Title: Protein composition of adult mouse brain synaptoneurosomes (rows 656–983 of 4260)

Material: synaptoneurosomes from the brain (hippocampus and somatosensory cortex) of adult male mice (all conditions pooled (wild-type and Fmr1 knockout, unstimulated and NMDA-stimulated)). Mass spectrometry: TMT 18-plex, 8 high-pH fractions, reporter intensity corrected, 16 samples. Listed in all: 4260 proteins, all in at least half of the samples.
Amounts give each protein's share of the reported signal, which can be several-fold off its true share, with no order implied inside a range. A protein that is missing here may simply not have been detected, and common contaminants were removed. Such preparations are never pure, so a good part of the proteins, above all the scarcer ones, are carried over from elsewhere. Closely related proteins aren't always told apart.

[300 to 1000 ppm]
  Acot7 (Cytosolic acyl coenzyme A thioester hydrolase) [Q91V12]
  Adcy9 (Adenylate cyclase type 9) [P51830]
  Add3 (Gamma-adducin) [Q9QYB5]
  Adh5 (Alcohol dehydrogenase class-3) [P28474]
  Akr1a1 (Aldo-keto reductase family 1 member A1) [Q9JII6]
  Akr1b1 (Aldo-keto reductase family 1 member B1) [P45376]
  Aldh1b1 (Aldehyde dehydrogenase X, mitochondrial) [Q9CZS1]
  Arpc5 (Actin-related protein 2/3 complex subunit 5) [Q9CPW4]
  Atad3a (ATPase family AAA domain-containing protein 3A) [Q925I1]
  Atp6v1f (V-type proton ATPase subunit F) [Q9D1K2]
  Bcas1 (Breast carcinoma-amplified sequence 1 homolog) [Q80YN3]
  Blmh (Bleomycin hydrolase) [Q8R016]
  C1qbp (Complement component 1 Q subcomponent-binding protein, mitochondrial) [O35658]
  Cacnb4 (Voltage-dependent L-type calcium channel subunit beta-4) [Q8R0S4]
  Cadm4 (Cell adhesion molecule 4) [Q8R464]
  Calb2 (Calretinin) [Q08331]
  Cntn2 (Contactin-2) [Q61330]
  Cntnap2 (Contactin-associated protein-like 2) [Q9CPW0]
  Cpe (Carboxypeptidase E) [Q00493]
  Cpne5 (Copine-5) [Q8JZW4]
  Cpne7 (Copine-7) [Q0VE82]
  Cyb5r3 (NADH-cytochrome b5 reductase 3) [Q9DCN2]
  Cycs (Cytochrome c, somatic) [P62897]
  Dlgap1 (Disks large-associated protein 1) [Q9D415]
  Dnaja1 (DnaJ homolog subfamily A member 1) [P63037]
  Dst (Dystonin) [Q91ZU6]
  Elob (Elongin-B) [P62869]
  Epb41l2 (Band 4.1-like protein 2) [O70318]
  Etfb (Electron transfer flavoprotein subunit beta) [Q9DCW4]
  Etfdh (Electron transfer flavoprotein-ubiquinone oxidoreductase, mitochondrial) [Q921G7]
  Farp1 (FERM, ARHGEF and pleckstrin domain-containing protein 1) [F8VPU2]
  Gad2 (Glutamate decarboxylase 2) [P48320]
  Gk (Glycerol kinase) [Q64516]
  Gmfb (Glia maturation factor beta) [Q9CQI3]
  Gnas (Guanine nucleotide-binding protein G(s) subunit alpha isoforms short) [P63094]
  Gng7 (Guanine nucleotide-binding protein G(I)/G(S)/G(O) subunit gamma-7) [Q61016]
  Grb2 (Growth factor receptor-bound protein 2) [Q60631]
  Gria1 (Glutamate receptor) [Q7TNB5]
  Gria3 (Glutamate receptor) [B0QZW1]
  Grin2a (Glutamate receptor ionotropic, NMDA 2A) [P35436]
  Hapln1 (Hyaluronan and proteoglycan link protein 1) [Q9QUP5]
  Hebp1 (Heme-binding protein 1) [Q9R257]
  Hnrnpd (Heterogeneous nuclear ribonucleoprotein D0) [Q60668]
  Hnrnpk (Heterogeneous nuclear ribonucleoprotein K) [P61979]
  Hnrnpul2 (Heterogeneous nuclear ribonucleoprotein U-like protein 2) [Q00PI9]
  Itgav (Integrin alpha-V) [P43406]
  Itpr1 (Inositol 1,4,5-trisphosphate-gated calcium channel ITPR1) [P11881]
  Kif21a (Kinesin-like protein KIF21A) [Q9QXL2]
  Kif5b (Kinesin-1 heavy chain) [Q61768]
  Lrpprc (Leucine-rich PPR motif-containing protein, mitochondrial) [Q6PB66]
  Maoa (Amine oxidase [flavin-containing] A) [Q64133]
  Map4 (Microtubule-associated protein 4) [P27546]
  Me1 (NADP-dependent malic enzyme) [P06801]
  Mgll (Monoglyceride lipase) [O35678]
  Mink1 (Misshapen-like kinase 1) [Q9JM52]
  Mmut (Methylmalonyl-CoA mutase, mitochondrial) [P16332]
  Mtcl3 (Microtubule cross-linking factor 3) [Q6NZL0]
  Mthfd1 (C-1-tetrahydrofolate synthase, cytoplasmic) [Q922D8]
  Myef2 (Myelin expression factor 2) [Q8C854]
  Ncan (Neurocan core protein) [P55066]
  Ndrg3 (Protein NDRG3) [Q9QYF9]
  Ndufa3 (NADH dehydrogenase [ubiquinone] 1 alpha subcomplex subunit 3) [Q9CQ91]
  Ndufab1 (Acyl carrier protein, mitochondrial) [Q9CR21]
  Ndufs5 (NADH dehydrogenase [ubiquinone] iron-sulfur protein 5) [Q99LY9]
  Ndufs6 (NADH dehydrogenase [ubiquinone] iron-sulfur protein 6, mitochondrial) [P52503]
  Nipsnap2 (Protein NipSnap homolog 2) [O55126]
  Ntm (Neurotrimin) [Q99PJ0]
  Numbl (Numb-like protein) [O08919]
  Pabpc1 (Polyadenylate-binding protein 1) [P29341]
  Pgm2l1 (Glucose 1,6-bisphosphate synthase) [Q8CAA7]
  Pip5k1c (Phosphatidylinositol 4-phosphate 5-kinase type-1 gamma) [O70161]
  Plpp3 (Phospholipid phosphatase 3) [Q99JY8]
  Ppp2r5d (Serine/threonine-protein phosphatase 2A 56 kDa regulatory subunit) [Q7TNL5]
  Prkca (Protein kinase C) [Q4VA93]
  Psmd2 (26S proteasome non-ATPase regulatory subunit 2) [Q8VDM4]
  Ptprz1 (Receptor-type tyrosine-protein phosphatase zeta) [B9EKR1]
  Ran (GTP-binding nuclear protein Ran) [P62827]
  Rapgef2 (Rap guanine nucleotide exchange factor 2) [Q8CHG7]
  Rhob (Rho-related GTP-binding protein RhoB) [P62746]
  Rpl10a (Large ribosomal subunit protein uL1) [P53026]
  Rpl4 (Large ribosomal subunit protein uL4) [Q9D8E6]
  Scn2b (Sodium channel regulatory subunit beta-2) [Q56A07]
  Scp2 (Sterol carrier protein 2) [P32020]
  Scrn1 (Secernin-1) [Q9CZC8]
  Sfxn5 (Sideroflexin-5) [Q925N0]
  Sh3bgrl3 (SH3 domain-binding glutamic acid-rich-like protein 3) [Q91VW3]
  Skp1 (S-phase kinase-associated protein 1) [Q9WTX5]
  Slc25a23 (Mitochondrial adenyl nucleotide antiporter SLC25A23) [Q6GQS1]
  Slc6a1 (Sodium- and chloride-dependent GABA transporter 1) [P31648]
  Slc6a11 (Sodium- and chloride-dependent GABA transporter 3) [P31650]
  Slc6a17 (Sodium-dependent neutral amino acid transporter SLC6A17) [Q8BJI1]
  Sort1 (Sortilin) [Q6PHU5]
  St13 (Hsc70-interacting protein) [Q99L47]
  Stxbp5l (Syntaxin-binding protein 5-like) [Q5DQR4]
  Suclg1 (Succinate--CoA ligase [ADP/GDP-forming] subunit alpha, mitochondrial) [Q9WUM5]
  Tanc2 (Protein TANC2) [A2A690]
  Tnik (Traf2 and NCK-interacting protein kinase) [P83510]
  Trap1 (Heat shock protein 75 kDa, mitochondrial) [Q9CQN1]
  Ube2v2 (Ubiquitin-conjugating enzyme E2 variant 2) [Q9D2M8]
  Ugp2 (UTP--glucose-1-phosphate uridylyltransferase) [Q91ZJ5]
  Vapb (Vesicle-associated membrane protein-associated protein B) [Q9QY76]
  Vcl (Vinculin) [Q64727]
  Wdr37 (WD repeat-containing protein 37) [Q8CBE3]
  Wdr47 (WD repeat-containing protein 47) [Q8CGF6]

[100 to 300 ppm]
  Ablim1 (Actin-binding LIM protein 1) [Q8K4G5]
  Abr (Active breakpoint cluster region-related protein) [Q5SSL4]
  Acadl (Long-chain specific acyl-CoA dehydrogenase, mitochondrial) [P51174]
  Acadvl (Very long-chain specific acyl-CoA dehydrogenase, mitochondrial) [P50544]
  Acot9/Acot10 (Acyl-coenzyme A thioesterase 9, mitochondrial) [Q9R0X4]
  Actg1 (Actin, cytoplasmic 2) [P63260]
  Actn2 (Alpha-actinin-2) [Q9JI91]
  Actr3b (Actin-related protein 3B) [Q641P0]
  Adam23 (Disintegrin and metalloproteinase domain-containing protein 23) [Q9R1V7]
  Adgrl1 (Adhesion G protein-coupled receptor L1) [Q80TR1]
  Afg3l2 (Mitochondrial inner membrane m-AAA protease component AFG3L2) [Q8JZQ2]
  Agl (Glycogen debranching enzyme) [F8VPN4]
  Ahcy (Adenosylhomocysteinase) [P50247]
  Aifm1 (Apoptosis-inducing factor 1, mitochondrial) [Q9Z0X1]
  Ajm1 (Apical junction component 1 homolog) [A2AJA9]
  Aldh7a1 (Alpha-aminoadipic semialdehyde dehydrogenase) [Q9DBF1]
  Alg2 (Alpha-1,3/1,6-mannosyltransferase ALG2) [Q9DBE8]
  Anxa7 (Annexin A7) [Q07076]
  App (Amyloid-beta precursor protein) [P12023]
  Arhgap21 (Rho GTPase-activating protein 21) [A0A0A0MQE8]
  Arhgap35 (Rho GTPase-activating protein 35) [Q91YM2]
  Arhgef2 (Rho guanine nucleotide exchange factor 2) [Q60875]
  Arhgef7 (Rho guanine nucleotide exchange factor 7) [Q9ES28]
  Arl6ip5 (PRA1 family protein 3) [Q8R5J9]
  Arpc3 (Actin-related protein 2/3 complex subunit 3) [Q9JM76]
  Arpc5l (Actin-related protein 2/3 complex subunit 5-like protein) [Q9D898]
  Astn1 (Astrotactin-1) [Q61137]
  Atic (Bifunctional purine biosynthesis protein ATIC) [Q9CWJ9]
  Atp5mg (ATP synthase F(0) complex subunit g, mitochondrial) [Q9CPQ8]
  Brsk1 (Serine/threonine-protein kinase BRSK1) [Q5RJI5]
  Brsk2 (Serine/threonine-protein kinase BRSK2) [Q69Z98]
  Bsg (Basigin) [P18572]
  C2cd2l (Phospholipid transfer protein C2CD2L) [Q80X80]
  Cacna1a (Voltage-dependent P/Q-type calcium channel subunit alpha-1A) [P97445]
  Cacna1b (Voltage-dependent N-type calcium channel subunit alpha-1B) [O55017]
  Cacna2d3 (Voltage-dependent calcium channel subunit alpha-2/delta-3) [Q9Z1L5]
  Camk1d (Calcium/calmodulin-dependent protein kinase type 1D) [Q8BW96]
  Camkk2 (Calcium/calmodulin-dependent protein kinase kinase 2) [Q8C078]
  Capn2 (Calpain-2 catalytic subunit) [O08529]
  Cat (Catalase) [P24270]
  Cd200 (OX-2 membrane glycoprotein) [O54901]
  Cetn2 (Centrin-2) [Q9R1K9]
  Chchd6 (MICOS complex subunit Mic25) [Q91VN4]
  Cit (Citron Rho-interacting kinase) [P49025]
  Clip1 (CAP-Gly domain-containing linker protein 1) [Q922J3]
  Cnksr2 (Connector enhancer of kinase suppressor of ras 2) [Q80YA9]
  Coro1c (Coronin-1C) [Q9WUM4]
  Cotl1 (Coactosin-like protein) [Q9CQI6]
  Cox6a1 (Cytochrome c oxidase subunit 6A1, mitochondrial) [P43024]
  Cpne4 (Copine-4) [Q8BLR2]
  Csnk2a2 (Casein kinase II subunit alpha') [O54833]
  Csnk2b (Casein kinase II subunit beta) [P67871]
  Ctsd (Cathepsin D) [P18242]
  Cttnbp2 (Cortactin-binding protein 2) [B9EJA2]
  Cul1 (Cullin-1) [Q9WTX6]
  D430041D05Rik (RIKEN cDNA D430041D05 gene) [D3YZ21]
  Daam1 (Disheveled-associated activator of morphogenesis 1) [Q8BPM0]
  Dctn3 (Dynactin subunit 3) [Q9Z0Y1]
  Ddb1 (DNA damage-binding protein 1) [Q3U1J4]
  Ddx3y (ATP-dependent RNA helicase DDX3Y) [Q62095]
  Dhrs1 (Dehydrogenase/reductase SDR family member 1) [Q99L04]
  Diras2 (GTP-binding protein Di-Ras2) [Q5PR73]
  Dlgap2 (Disks large-associated protein 2) [Q8BJ42]
  Dync1li2 (Cytoplasmic dynein 1 light intermediate chain 2) [Q6PDL0]
  Dynll1 (Dynein light chain 1, cytoplasmic) [P63168]
  Eea1 (Early endosome antigen 1) [Q8BL66]
  Efr3b (Protein EFR3 homolog B) [Q6ZQ18]
  Eif4a2 (Eukaryotic initiation factor 4A-II) [P10630]
  Eif5 (Eukaryotic translation initiation factor 5) [P59325]
  Endod1 (Endonuclease domain-containing 1 protein) [Q8C522]
  Ensa (Alpha-endosulfine) [P60840]
  Epha4 (Ephrin type-A receptor 4) [Q03137]
  Fahd2a (Oxaloacetate tautomerase Fahd2a, mitochondrial) [Q3TC72]
  Gabrg2 (Gamma-aminobutyric acid receptor subunit gamma-2) [P22723]
  Ganab (Neutral alpha-glucosidase AB) [Q8BHN3]
  Gas7 (Growth arrest-specific protein 7) [Q60780]
  Gdap1 (Ganglioside-induced differentiation-associated protein 1) [O88741]
  Gnai2 (Guanine nucleotide-binding protein G(i) subunit alpha-2) [P08752]
  Grhpr (Glyoxylate reductase/hydroxypyruvate reductase) [Q91Z53]
  Grin1 (Glutamate receptor ionotropic, NMDA 1) [P35438]
  Grm2 (Metabotropic glutamate receptor 2) [Q14BI2]
  Grpel1 (GrpE protein homolog 1, mitochondrial) [Q99LP6]
  H1-0 (Histone H1.0) [P10922]
  H1-5 (Histone H1.5) [P43276]
  Hgs (Hepatocyte growth factor-regulated tyrosine kinase substrate) [Q99LI8]
  Hint1 (Adenosine 5'-monophosphoramidase HINT1) [P70349]
  Hint3 (Adenosine 5'-monophosphoramidase HINT3) [Q9CPS6]
  Hip1r (Huntingtin-interacting protein 1-related protein) [Q9JKY5]
  Hnrnph2 (Heterogeneous nuclear ribonucleoprotein H2) [P70333]
  Hnrnpr (Heterogeneous nuclear ribonucleoprotein Q) [Q8VHM5]
  Hprt1 (Hypoxanthine-guanine phosphoribosyltransferase) [P00493]
  Hsd17b12 (Very-long-chain 3-oxoacyl-CoA reductase) [O70503]
  Hsd17b4 (Peroxisomal multifunctional enzyme type 2) [P51660]
  Hspa1a/Hspa1b (Heat shock 70 kDa protein 1A) [Q61696]
  Ilf3 (Interleukin enhancer-binding factor 3) [Q9Z1X4]
  Ist1 (IST1 homolog) [Q9CX00]
  Itgb8 (Integrin beta-8) [Q0VBD0]
  Itsn1 (Intersectin-1) [Q9Z0R4]
  Ivd (Isovaleryl-CoA dehydrogenase, mitochondrial) [Q9JHI5]
  Kcnma1 (Calcium-activated potassium channel subunit alpha-1) [Q08460]
  Kgd4 (Alpha-ketoglutarate dehydrogenase component 4) [Q9CQX8]
  Kif2a (Kinesin-like protein KIF2A) [P28740]
  Klc2 (Kinesin light chain 2) [O88448]
  Lingo1 (Leucine-rich repeat and immunoglobulin-like domain-containing nogo receptor-interacting protein 1) [Q9D1T0]
  Lmnb2 (Lamin-B2) [P21619]
  Lta4h (Leukotriene A-4 hydrolase) [P24527]
  Ly6h (Lymphocyte antigen 6H) [Q9WUC3]
  Macroh2a2 (Core histone macro-H2A.2) [Q8CCK0]
  Maob (Amine oxidase [flavin-containing] B) [Q8BW75]
  Mapk3 (Mitogen-activated protein kinase 3) [Q63844]
  Mapk8ip3 (C-Jun-amino-terminal kinase-interacting protein 3) [Q9ESN9]
  Mgst3 (Glutathione S-transferase 3, mitochondrial) [Q9CPU4]
  Mif (Macrophage migration inhibitory factor) [P34884]
  Mobp (Myelin-associated oligodendrocyte basic protein) [Q9D2P8]
  Mpp3 (MAGUK p55 subfamily member 3) [O88910]
  Mpst (3-mercaptopyruvate sulfurtransferase) [Q99J99]
  Mtco2 (Cytochrome c oxidase subunit 2) [P00405]
  Mtmr1 (Phosphatidylinositol-3-phosphate phosphatase MTMR1) [Q9Z2C4]
  Myl6 (Myosin light polypeptide 6) [Q60605]
  Myo6 (Unconventional myosin-VI) [Q64331]
  Nars1 (Asparagine--tRNA ligase, cytoplasmic) [Q8BP47]
  Nceh1 (Neutral cholesterol ester hydrolase 1) [Q8BLF1]
  Nckipsd (NCK-interacting protein with SH3 domain) [Q9ESJ4]
  Ncl (Nucleolin) [P09405]
  Ndrg4 (Protein NDRG4) [Q8BTG7]
  Ndufa13 (NADH dehydrogenase [ubiquinone] 1 alpha subcomplex subunit 13) [Q9ERS2]
  Ndufa2 (NADH dehydrogenase [ubiquinone] 1 alpha subcomplex subunit 2) [Q9CQ75]
  Ndufa5 (NADH dehydrogenase [ubiquinone] 1 alpha subcomplex subunit 5) [Q9CPP6]
  Ndufa7 (NADH dehydrogenase [ubiquinone] 1 alpha subcomplex subunit 7) [Q9Z1P6]
  Ndufb4 (NADH dehydrogenase [ubiquinone] 1 beta subcomplex subunit 4) [Q9CQC7]
  Ndufb5 (NADH dehydrogenase [ubiquinone] 1 beta subcomplex subunit 5, mitochondrial) [Q9CQH3]
  Ndufb7 (NADH dehydrogenase [ubiquinone] 1 beta subcomplex subunit 7) [Q9CR61]
  Ndufb8 (NADH dehydrogenase [ubiquinone] 1 beta subcomplex subunit 8, mitochondrial) [Q9D6J5]
  Ndufs8 (NADH dehydrogenase [ubiquinone] iron-sulfur protein 8, mitochondrial) [Q8K3J1]
  Nlgn2 (Neuroligin-2) [Q69ZK9]
  Nptxr (Neuronal pentraxin receptor) [Q99J85]
  Nsfl1c (NSFL1 cofactor p47) [Q9CZ44]
  Nt5dc3 (5'-nucleotidase domain-containing protein 3) [Q3UHB1]
  Ntrk2 (BDNF/NT-3 growth factors receptor) [P15209]
  Nwd2 (NACHT and WD repeat domain-containing protein 2) [Q6P5U7]
  Oat (Ornithine aminotransferase, mitochondrial) [P29758]
  Olfm1 (Noelin) [O88998]
  Pafah1b2 (Platelet-activating factor acetylhydrolase IB subunit alpha2) [Q61206]
  Pak3 (Serine/threonine-protein kinase PAK 3) [Q61036]
  Pakap (PALM2-AKAP2 fusion protein) [O54931]
  Pcbp1 (Poly(rC)-binding protein 1) [P60335]
  Pcca (Propionyl-CoA carboxylase alpha chain, mitochondrial) [Q91ZA3]
  Pcp4 (Calmodulin regulator protein PCP4) [P63054]
  Phactr1 (Phosphatase and actin regulator 1) [Q2M3X8]
  Phyhip (Phytanoyl-CoA hydroxylase-interacting protein) [Q8K0S0]
  Pip4k2c (Phosphatidylinositol 5-phosphate 4-kinase type-2 gamma) [Q91XU3]
  Pitpnm1 (Membrane-associated phosphatidylinositol transfer protein 1) [O35954]
  Plxna1 (Plexin-A1) [P70206]
  Plxnb1 (Plexin-B1) [Q8CJH3]
  Plxnd1 (Plexin-D1) [Q3UH93]
  Ppp2r2a (Serine/threonine-protein phosphatase 2A 55 kDa regulatory subunit B alpha isoform) [Q6P1F6]
  Ppp2r5e (Serine/threonine-protein phosphatase 2A 56 kDa regulatory subunit epsilon isoform) [Q61151]
  Prickle2 (Prickle-like protein 2) [Q80Y24]
  Prnp (Major prion protein) [P04925]
  Prps1 (Ribose-phosphate pyrophosphokinase 1) [Q9D7G0]
  Psma1 (Proteasome subunit alpha type-1) [Q9R1P4]
  Psma3 (Proteasome subunit alpha type-3) [O70435]
  Psma4 (Proteasome subunit alpha type-4) [Q9R1P0]
  Psma6 (Proteasome subunit alpha type-6) [Q9QUM9]
  Psmc1 (26S proteasome regulatory subunit 4) [P62192]
  Psmc3 (26S proteasome regulatory subunit 6A) [O88685]
  Psmc5 (26S proteasome regulatory subunit 8) [P62196]
  Psmd11 (26S proteasome non-ATPase regulatory subunit 11) [Q8BG32]
  Ptk2b (Protein-tyrosine kinase 2-beta) [Q9QVP9]
  Ptpn11 (Tyrosine-protein phosphatase non-receptor type 11) [P35235]
  Rab10 (Ras-related protein Rab-10) [P61027]
  Rab11b/Rab11a (Ras-related protein Rab-11B) [P46638]
  Rab1b (Ras-related protein Rab-1B) [Q9D1G1]
  Rab3gap1 (Rab3 GTPase-activating protein catalytic subunit) [A0A1D5RLG3]
  Rap1gap (Rap1 GTPase-activating protein 1) [A2ALS5]
  Rap1gap2 (Rap1 GTPase-activating protein 2) [Q5SVL6]
  Rdx (Radixin) [P26043]
  Reep5 (Receptor expression-enhancing protein) [G3X8R0]
  Relch (RAB11-binding protein RELCH) [Q148V7]
  Rida (2-iminobutanoate/2-iminopropanoate deaminase) [P52760]
  Rogdi (Protein rogdi homolog) [Q3TDK6]
  Rpl7 (Large ribosomal subunit protein uL30) [P14148]
  Rps3a (Small ribosomal subunit protein eS1) [P97351]
  Rps4x (Small ribosomal subunit protein eS4) [P62702]
  S100b (Protein S100-B) [P50114]
  Sacm1l (Phosphatidylinositol-3-phosphatase SAC1) [Q9EP69]
  Scamp1 (Secretory carrier-associated membrane protein 1) [Q8K021]
  Scg2 (Secretogranin-2) [Q03517]
  Septin2 (Septin-2) [P42208]
  Septin4 (Septin-4) [P28661]
  Septin6 (Septin-6) [Q9R1T4]
  Sgtb (Small glutamine-rich tetratricopeptide repeat-containing protein beta) [Q8VD33]
  Sh3gl3 (Endophilin-A3) [Q62421]
  Slc12a2 (Solute carrier family 12 member 2) [P55012]
  Slc25a18 (Mitochondrial glutamate carrier 2) [Q9DB41]
  Slc27a4 (Long-chain fatty acid transport protein 4) [Q91VE0]
  Slc2a3 (Solute carrier family 2, facilitated glucose transporter member 3) [P32037]
  Slc32a1 (Vesicular inhibitory amino acid transporter) [O35633]
  Sorbs2 (Sorbin and SH3 domain containing 2) [Z4YJR7]
  Spr (Sepiapterin reductase) [Q64105]
  Srgap3 (SLIT-ROBO Rho GTPase-activating protein 3) [Q812A2]
  Sri (Sorcin) [Q6P069]
  Srsf1 (Serine/arginine-rich splicing factor 1) [Q6PDM2]
  Stx12 (Syntaxin-12) [Q9ER00]
  Syne1 (Nesprin-1) [Q6ZWR6]
  Tbc1d24 (TBC1 domain family member 24) [Q3UUG6]
  Timm13 (Mitochondrial import inner membrane translocase subunit Tim13) [P62075]
  Timm9 (Mitochondrial import inner membrane translocase subunit Tim9) [Q9WV98]
  Tjp1 (Tight junction protein 1) [P39447]
  Tmem65 (Transmembrane protein 65) [Q4VAE3]
  Tmsb4x (Thymosin beta-4) [P20065]
  Tollip (Toll-interacting protein) [Q9QZ06]
  Tpm3-rs7 (Tropomyosin 3, related sequence 7) [D3Z2H9]
  Tprg1l (Tumor protein p63-regulated gene 1-like protein) [Q9DBS2]
  Tpt1 (Translationally-controlled tumor protein) [P63028]
  Trio (Triple functional domain protein) [Q0KL02]
  Ttyh1 (Protein tweety homolog 1) [Q9D3A9]
  Twf2 (Twinfilin-2) [Q9Z0P5]
  Txnl1 (Thioredoxin-like protein 1) [Q8CDN6]
  Ube2m (NEDD8-conjugating enzyme Ubc12) [P61082]
  Ubr4 (E3 ubiquitin-protein ligase UBR4) [A2AN08]
  Vgf (Neurosecretory protein VGF) [Q0VGU4]
  Vps13c (Intermembrane lipid transfer protein VPS13C) [Q8BX70]
  Zc2hc1a (Zinc finger C2HC domain-containing protein 1A) [Q8BJH1]